## Calcium-activated chloride channel regulator 1 (CLCA1) in Sus scrofa

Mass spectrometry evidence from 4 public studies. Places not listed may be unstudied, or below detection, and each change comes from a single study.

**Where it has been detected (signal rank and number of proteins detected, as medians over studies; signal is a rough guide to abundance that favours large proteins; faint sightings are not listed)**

ileum; rank 10 of 3300 (1 study)
cecum; rank 11 of 3500 (1 study)
proximal colon; rank 19 of 3500 (1 study)
duodenum; rank 37 of 3500 (1 study)
jejunum; rank 75 of 3500 (1 study)
distal colon; rank 88 of 3200 (1 study)
ileal contents; rank 36 of 270 (1 study)
stomach fundus; rank 130 of 2400 (1 study)
stomach pylorus; rank 160 of 3000 (1 study)
blood plasma; rank 440 of 1000 (1 study)

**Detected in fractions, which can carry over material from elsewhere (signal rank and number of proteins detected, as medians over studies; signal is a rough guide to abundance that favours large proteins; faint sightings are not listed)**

esophagus, decellularized extracellular matrix; rank 23 of 93 (1 study)